# ECI2 (Enoyl-CoA delta isomerase 2), Chlorocebus sabaeus [A0A0D9R4L9]

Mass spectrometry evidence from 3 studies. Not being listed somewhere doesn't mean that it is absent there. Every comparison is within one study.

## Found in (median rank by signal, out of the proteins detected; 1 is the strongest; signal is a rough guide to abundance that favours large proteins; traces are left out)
* Vero E6 cells (Chlorocebus sabaeus with Severe acute respiratory syndrome coronavirus 2) — no. 2600 of 5300 (2 studies, 1200 to 4000)
* COS-7 cells — no. 4200 of 7900 (1 study)
* Vero E6 cells — no. 4000 of 6100 (1 study)